## TG 18:1_19:1_22:6

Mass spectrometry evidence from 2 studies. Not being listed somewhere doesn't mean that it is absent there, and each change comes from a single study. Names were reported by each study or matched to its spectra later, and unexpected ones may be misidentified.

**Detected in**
  brown adipose tissue (Mus musculus) | 1 study
  ear skin (Mus musculus) | 1 study
  liver (Mus musculus) | 1 study
  adipose tissue (Mus musculus) | 1 study